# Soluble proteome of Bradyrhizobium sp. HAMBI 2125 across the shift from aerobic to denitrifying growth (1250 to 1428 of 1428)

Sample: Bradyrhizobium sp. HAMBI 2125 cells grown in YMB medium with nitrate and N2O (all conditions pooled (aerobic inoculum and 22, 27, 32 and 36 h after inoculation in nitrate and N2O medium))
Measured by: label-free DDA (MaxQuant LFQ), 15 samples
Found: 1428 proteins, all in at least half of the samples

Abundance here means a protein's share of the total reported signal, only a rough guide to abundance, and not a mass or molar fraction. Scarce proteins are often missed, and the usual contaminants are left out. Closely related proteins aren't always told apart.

GA0061098_1003430 (Diguanylate cyclase/phosphodiesterase with PAS/PAC sensor(S)): 26 ppm, detected in 14 of 15; cysC (Adenylyl-sulfate kinase): 26 ppm, detected in 13 of 15; GA0061098_1021128 (Uroporphyrinogen-III synthase): 26 ppm; GA0061098_100432 (Methyl-accepting chemotaxis protein): 26 ppm, detected in 13 of 15; msrA (Peptide methionine sulfoxide reductase MsrA): 26 ppm, detected in 13 of 15; GA0061098_1001357 (Dihydropyrimidinase): 25 ppm; GA0061098_1003391 (Two-component sensor histidine kinase, contains HisKA and HATPase domains): 25 ppm, detected in 13 of 15; aroE (Shikimate dehydrogenase (NADP(+))): 25 ppm, detected in 13 of 15; GA0061098_103516 (Alcohol dehydrogenase (Cytochrome c)): 25 ppm, detected in 11 of 15; GA0061098_1001603 (Uncharacterized conserved protein): 25 ppm, detected in 11 of 15.
GA0061098_1011186 (Flagellar protein FlaF): 25 ppm, detected in 13 of 15; GA0061098_1021108 (2-hydroxychromene-2-carboxylate isomerase): 25 ppm; pqqC (Pyrroloquinoline-quinone synthase): 24 ppm, detected in 13 of 15; GA0061098_1020144 (Ribonuclease J): 24 ppm, detected in 12 of 15; GA0061098_1004152 (Galactose mutarotase): 24 ppm; GA0061098_1008229 (Carboxymethylenebutenolidase): 24 ppm, detected in 8 of 15; GA0061098_102861 (Aldehyde dehydrogenase (Acceptor)): 24 ppm, detected in 13 of 15; GA0061098_1006209 (Ribulose-5-phosphate 4-epimerase/Fuculose-1-phosphate aldolase): 24 ppm, detected in 8 of 15; GA0061098_1006253 (Iron-regulated ABC transporter permease protein SufD): 24 ppm, detected in 13 of 15; GA0061098_100285 (Ferredoxin--NADP+ reductase): 24 ppm, detected in 9 of 15.
GA0061098_1012154 (Outer membrane protein OmpA): 23 ppm, detected in 8 of 15; GA0061098_1017104 (Acyl-CoA dehydrogenase): 23 ppm, detected in 9 of 15; GA0061098_101960 (Phosphinothricin acetyltransferase): 23 ppm, detected in 8 of 15; GA0061098_1001314 (Acetamidase/formamidase): 23 ppm, detected in 10 of 15; GA0061098_1003388 (Quinol monooxygenase YgiN): 23 ppm, detected in 11 of 15; queE (7-carboxy-7-deazaguanine synthase): 22 ppm, detected in 12 of 15; GA0061098_10384 (TRAP-type mannitol/chloroaromatic compound transport system, substrate-binding protein): 22 ppm, detected in 12 of 15; GA0061098_1011204 (Fructuronate reductase): 22 ppm, detected in 9 of 15; GA0061098_102262 (Predicted dithiol-disulfide isomerase, DsbA family): 22 ppm; GA0061098_1001602 (Heterodimeric methylmalonyl-CoA mutase small subunit): 21 ppm, detected in 10 of 15.
map (Methionine aminopeptidase): 21 ppm, detected in 9 of 15; GA0061098_102240 (Cell cycle control histidine kinase CckA): 21 ppm, detected in 13 of 15; GA0061098_1010262 (DUF2125 domain-containing protein): 21 ppm, detected in 8 of 15; GA0061098_1002437 (Membrane protein required for colicin V production): 21 ppm, detected in 12 of 15; GA0061098_103819 (Acyl-CoA dehydrogenase): 21 ppm, detected in 10 of 15; GA0061098_102760 (Predicted sulfurylase small subunit, molybdopterin cytosine dinucleotide biosynthesis): 21 ppm, detected in 11 of 15; GA0061098_102662 (Phosphate-specific transport system accessory protein PhoU): 21 ppm, detected in 12 of 15; GA0061098_1021105 (Glucose/arabinose dehydrogenase, beta-propeller fold): 21 ppm, detected in 13 of 15; GA0061098_10386 (Ectoine hydroxylase): 20 ppm, detected in 13 of 15; GA0061098_100537 (N-methylhydantoinase A): 20 ppm.
GA0061098_102516 (Tripartite-type tricarboxylate transporter, receptor component TctC): 20 ppm, detected in 14 of 15; GA0061098_100580 (Transcriptional regulator, TetR family): 20 ppm, detected in 13 of 15; GA0061098_1003327 (Amino acid/amide ABC transporter ATP-binding protein 2, HAAT family): 20 ppm, detected in 10 of 15; GA0061098_1006380 (Uncharacterized conserved protein YndB, AHSA1/START domain): 19 ppm, detected in 8 of 15; GA0061098_10096 (Glycosyl transferase family 2): 19 ppm, detected in 12 of 15; GA0061098_1012156 (Dihydroflavonol-4-reductase): 19 ppm, detected in 9 of 15; plsX (Phosphate acyltransferase): 19 ppm, detected in 13 of 15; GA0061098_1003212 (3-carboxy-cis,cis-muconate cycloisomerase): 19 ppm, detected in 14 of 15; GA0061098_102550 (Carboxyl-terminal processing protease): 19 ppm, detected in 8 of 15; GA0061098_1001729 (Branched-chain amino acid transport system permease protein): 19 ppm, detected in 14 of 15.
GA0061098_1001516 (Two component transcriptional regulator, winged helix family): 19 ppm, detected in 12 of 15; murC (UDP-N-acetylmuramate--L-alanine ligase): 18 ppm, detected in 8 of 15; GA0061098_1002154 (TonB family C-terminal domain-containing protein): 18 ppm, detected in 14 of 15; GA0061098_100838 (Benzoylformate decarboxylase): 18 ppm, detected in 13 of 15; glnD (Bifunctional uridylyltransferase/uridylyl-removing enzyme): 18 ppm, detected in 12 of 15; GA0061098_1008264 (Ribosomal protein L3 glutamine methyltransferase): 18 ppm, detected in 12 of 15; GA0061098_1003321 (Glycerate 2-kinase): 18 ppm, detected in 13 of 15; GA0061098_10187 (Endonuclease YncB, thermonuclease family): 18 ppm, detected in 8 of 15; GA0061098_1007218 (Short chain dehydrogenase): 18 ppm, detected in 13 of 15; GA0061098_1008154 (Transcriptional regulator, AsnC family): 18 ppm, detected in 9 of 15.
GA0061098_1001508 (DNA-binding transcriptional regulator, LysR family): 18 ppm; GA0061098_101920 (Acyl dehydratase): 18 ppm, detected in 12 of 15; GA0061098_1012151 (DNA helicase): 18 ppm; GA0061098_1009259 (NitT/TauT family transport system substrate-binding protein): 18 ppm, detected in 10 of 15; GA0061098_101113 (Nudix-type nucleoside diphosphatase, YffH/AdpP family): 17 ppm; GA0061098_1013211 (Permuted papain-like amidase enzyme, YaeF/YiiX, C92 family): 17 ppm, detected in 11 of 15; nrdR (Transcriptional repressor NrdR): 17 ppm, detected in 14 of 15; GA0061098_102854 (L-glutamate ABC transporter membrane protein /L-aspartate ABC transporter membrane protein): 17 ppm, detected in 13 of 15; GA0061098_1006225 (Glyoxylase, beta-lactamase superfamily II): 17 ppm; GA0061098_1022118 (Uncharacterized domain 1-containing protein): 17 ppm, detected in 12 of 15.
GA0061098_1009247 (Enoyl-CoA hydratase): 17 ppm, detected in 14 of 15; GA0061098_102589 (DNA polymerase III subunit alpha): 17 ppm, detected in 13 of 15; GA0061098_1001375 (Uroporphyrinogen-III C-methyltransferase): 16 ppm; GA0061098_1006272 (3-hydroxyisobutyrate dehydrogenase): 16 ppm, detected in 9 of 15; GA0061098_1012155 (Uncharacterized membrane protein YGL010W): 16 ppm, detected in 13 of 15; GA0061098_102781 (Adenylate cyclase): 16 ppm, detected in 9 of 15; GA0061098_104420 (BNR repeat-like domain-containing protein): 16 ppm, detected in 12 of 15; GA0061098_1003116 (Pimeloyl-ACP methyl ester carboxylesterase): 16 ppm; GA0061098_1011252 (4-alpha-glucanotransferase): 16 ppm; GA0061098_1004243 (Two-component system, chemotaxis family, sensor kinase CheA): 15 ppm, detected in 9 of 15.
GA0061098_101470 (Putative protease): 15 ppm, detected in 9 of 15; GA0061098_1021101 (Lon N-terminal domain-containing protein): 15 ppm; GA0061098_1009254 (2,5-dihydroxypyridine 5,6-dioxygenase): 15 ppm, detected in 14 of 15; GA0061098_100421 (Probable phosphoketolase): 15 ppm, detected in 11 of 15; GA0061098_1003328 (Amino acid/amide ABC transporter ATP-binding protein 1, HAAT family): 15 ppm, detected in 9 of 15; GA0061098_1008201 (Predicted oxidoreductase): 15 ppm, detected in 14 of 15; GA0061098_102844 (Indolepyruvate ferredoxin oxidoreductase): 14 ppm, detected in 10 of 15; aroK (Shikimate kinase): 14 ppm, detected in 8 of 15; GA0061098_1003410 (Sulfate transport system substrate-binding protein): 14 ppm; GA0061098_1002210 (Butyryl-CoA dehydrogenase): 14 ppm, detected in 8 of 15.
GA0061098_1001715 (Acyl-CoA dehydrogenase): 14 ppm, detected in 9 of 15; GA0061098_102573 (DUF1009 domain-containing protein): 14 ppm, detected in 13 of 15; GA0061098_1001628 (Cobalt-zinc-cadmium resistance protein CzcA): 14 ppm, detected in 9 of 15; GA0061098_1011158 (Chemotaxis protein MotA): 14 ppm, detected in 12 of 15; GA0061098_102679 (2,3-dihydro-2,3-dihydroxybenzoyl-CoA ring cleavage enzyme): 14 ppm, detected in 11 of 15; GA0061098_102970 (Transcriptional regulator, TetR family): 13 ppm, detected in 10 of 15; GA0061098_1012233 (DUF4403 family protein): 13 ppm; GA0061098_1019116 (Catechol 2,3-dioxygenase): 13 ppm, detected in 11 of 15; rpiA (Ribose-5-phosphate isomerase A): 13 ppm, detected in 9 of 15; GA0061098_1002141 (Alcohol dehydrogenase, class IV): 13 ppm, detected in 10 of 15.
GA0061098_1001814 (Sugar or nucleoside kinase, ribokinase family): 13 ppm, detected in 14 of 15; GA0061098_1011220 (Amino acid/amide ABC transporter substrate-binding protein, HAAT family): 13 ppm, detected in 8 of 15; GA0061098_102692 (Iron complex outermembrane recepter protein): 13 ppm, detected in 8 of 15; fcl (GDP-L-fucose synthase): 13 ppm, detected in 8 of 15; GA0061098_100653 (Two-component system, NtrC family, nitrogen regulation sensor histidine kinase NtrY): 13 ppm, detected in 8 of 15; GA0061098_1009224 (Tripartite ATP-independent transporter solute receptor, DctP family): 13 ppm, detected in 10 of 15; GA0061098_102690 (Rieske domain-containing protein): 12 ppm, detected in 13 of 15; GA0061098_1018158 (Universal stress protein family protein): 12 ppm, detected in 9 of 15; GA0061098_102039 (Cytochrome b pre-mRNA-processing protein 3): 12 ppm, detected in 11 of 15; GA0061098_1001156 (DNA-binding protein H-NS): 12 ppm, detected in 8 of 15.
GA0061098_1009245 (2-polyprenyl-6-methoxyphenol hydroxylase): 12 ppm, detected in 9 of 15; GA0061098_1003364 (Pilus assembly protein CpaE): 12 ppm, detected in 14 of 15; GA0061098_100922 (Uncharacterized protein): 12 ppm, detected in 12 of 15; GA0061098_1008232 (Polyphenol oxidase): 12 ppm, detected in 10 of 15; GA0061098_1012108 (Ferrous iron transport protein B): 12 ppm, detected in 10 of 15; GA0061098_100523 (Putative spermidine/putrescine transport system ATP-binding protein): 11 ppm; GA0061098_101725 (DNA-binding response regulator, OmpR family, contains REC and winged-helix (WHTH) domain): 11 ppm, detected in 14 of 15; GA0061098_101968 (Cytochrome c biogenesis protein CcmG, thiol:disulfide interchange protein DsbE): 11 ppm, detected in 8 of 15; GA0061098_1013143 (PAS fold): 11 ppm, detected in 13 of 15; GA0061098_1013213 (Cu+-exporting ATPase): 11 ppm, detected in 10 of 15.
GA0061098_101817 (Glyoxalase-like domain-containing protein): 11 ppm, detected in 10 of 15; GA0061098_1010251 (3-hydroxyisobutyrate dehydrogenase): 11 ppm, detected in 11 of 15; GA0061098_103821 (Acyl-CoA dehydrogenase): 11 ppm, detected in 10 of 15; GA0061098_1009226 (cAMP-binding domain of CRP or a regulatory subunit of cAMP-dependent protein kinases): 11 ppm, detected in 13 of 15; GA0061098_1001214 (Carbohydrate ABC transporter substrate-binding protein, CUT1 family): 11 ppm, detected in 9 of 15; GA0061098_1020126 (Iron complex outermembrane recepter protein): 10 ppm, detected in 11 of 15; GA0061098_1008285 (16S rRNA (Guanine966-N2)-methyltransferase): 10 ppm, detected in 12 of 15; GA0061098_1012153 (Cysteine rich repeat-containing protein): 10 ppm, detected in 11 of 15; GA0061098_1015117 (Beta-1,3-glucan transglycosidase): 10 ppm, detected in 10 of 15; smpB (SsrA-binding protein): 10 ppm, detected in 9 of 15.
GA0061098_100449 (CobQ/CobB/MinD/ParA nucleotide binding domain-containing protein): 10 ppm; GA0061098_102076 (Uncharacterized domain 1-containing protein): 10 ppm, detected in 8 of 15; GA0061098_1001433 (Cytochrome C oxidase subunit IV): 10 ppm, detected in 9 of 15; GA0061098_1009227 (CRP/FNR family transcriptional regulator, anaerobic regulatory protein): 9.8 ppm, detected in 10 of 15; GA0061098_1011178 (Flagellar assembly protein FliH): 9.8 ppm, detected in 8 of 15; GA0061098_102630 (Amino acid/amide ABC transporter substrate-binding protein, HAAT family): 9.5 ppm, detected in 8 of 15; GA0061098_101472 (4-hydroxy-3-polyprenylbenzoate decarboxylase): 9.4 ppm, detected in 9 of 15; GA0061098_1001237 (Iron complex outermembrane recepter protein): 9.3 ppm, detected in 9 of 15; GA0061098_100538 (N-methylhydantoinase B): 9 ppm, detected in 11 of 15; GA0061098_1009244 (Cupin domain-containing protein): 8.9 ppm, detected in 12 of 15.
GA0061098_104424 (Monosaccharide ABC transporter substrate-binding protein, CUT2 family): 8.8 ppm, detected in 14 of 15; GA0061098_1001706 (NAD(P)-dependent dehydrogenase, short-chain alcohol dehydrogenase family): 8.8 ppm, detected in 13 of 15; GA0061098_101532 (Serine/threonine protein kinase): 8.7 ppm, detected in 8 of 15; GA0061098_1006366 (NAD(P)H-dependent FMN reductase): 8.3 ppm, detected in 12 of 15; GA0061098_1013126 (Glutathione S-transferase): 8.2 ppm, detected in 8 of 15; GA0061098_100587 (Murein L,D-transpeptidase YcbB/YkuD): 8.2 ppm, detected in 11 of 15; GA0061098_1019156 (Uncharacterized conserved protein, tellurite resistance protein B (TerB) family): 8.2 ppm, detected in 9 of 15; GA0061098_101548 (Polyketide cyclase / dehydrase and lipid transport): 8.1 ppm, detected in 9 of 15; GA0061098_1005144 (Hemoglobin/transferrin/lactoferrin receptor protein): 8 ppm, detected in 11 of 15; GA0061098_1011215 (Maleate cis-trans isomerase): 8 ppm, detected in 12 of 15.
GA0061098_1011224 (Citrate lyase subunit beta / citryl-CoA lyase): 7.9 ppm, detected in 11 of 15; GA0061098_1006287 (His Kinase A (Phospho-acceptor) domain-containing protein): 7.9 ppm, detected in 8 of 15; lptD (LPS-assembly protein LptD): 7.9 ppm, detected in 13 of 15; GA0061098_100636 (Iron complex outermembrane recepter protein): 7.7 ppm, detected in 14 of 15; GA0061098_1003265 (Glyoxylase, beta-lactamase superfamily II): 7.7 ppm, detected in 9 of 15; radA (DNA repair protein RadA): 7.6 ppm, detected in 12 of 15; GA0061098_1007293 (Acetylornithine deacetylase): 7.5 ppm, detected in 10 of 15; GA0061098_101738 (Prolyl oligopeptidase): 7.5 ppm, detected in 9 of 15; GA0061098_1004273 (Molybdopterin molybdenumtransferase): 7.5 ppm, detected in 10 of 15; GA0061098_1011250 (Trehalose synthase /maltokinase): 7.5 ppm, detected in 9 of 15.
murE (UDP-N-acetylmuramoyl-L-alanyl-D-glutamate--2,6-diaminopimelate ligase): 7.5 ppm, detected in 9 of 15; GA0061098_1004259 (Acyl-[acyl-carrier-protein]-phospholipid O-acyltransferase / long-chain-fatty-acid--[acyl-carrier-protein] ligase): 7.4 ppm, detected in 8 of 15; GA0061098_103815 (Transcriptional regulator, TetR family): 7.3 ppm, detected in 13 of 15; GA0061098_1007349 (Carboxypeptidase C (Cathepsin A)): 7.1 ppm, detected in 11 of 15; GA0061098_1010124 (Acyl-CoA thioesterase): 6.8 ppm, detected in 8 of 15; GA0061098_1003363 (Pilus assembly protein CpaF): 6.4 ppm, detected in 10 of 15; ruvA (Holliday junction ATP-dependent DNA helicase RuvA): 6.1 ppm, detected in 8 of 15; GA0061098_102180 (Cyclic nucleotide-binding domain-containing protein): 5.9 ppm, detected in 10 of 15; GA0061098_1005111 (L-2-hydroxyglutarate oxidase LhgO): 5.5 ppm, detected in 8 of 15; GA0061098_1004354 (Xanthine dehydrogenase, molybdenum binding subunit apoprotein): 5.4 ppm, detected in 9 of 15.
GA0061098_1004112 (Multidrug efflux pump subunit AcrB): 5.4 ppm, detected in 11 of 15; GA0061098_101031 (Enoyl-CoA hydratase): 5.4 ppm, detected in 9 of 15; GA0061098_1013181 (Lipopolysaccharide export system ATP-binding protein): 5.2 ppm, detected in 10 of 15; GA0061098_101975 (Effector-binding domain-containing protein): 5 ppm, detected in 9 of 15; GA0061098_100655 (Two-component system, NtrC family, nitrogen regulation sensor histidine kinase GlnL): 4.6 ppm, detected in 10 of 15; GA0061098_101842 (Molecular chaperone IbpA): 4.5 ppm, detected in 10 of 15; GA0061098_1002149 (Uncharacterized protein): 4.4 ppm, detected in 8 of 15; GA0061098_105520 (Chemotaxis protein methyltransferase): 4.2 ppm, detected in 8 of 15; GA0061098_102053 (DNA-binding transcriptional regulator, MarR family): 2.9 ppm, detected in 8 of 15.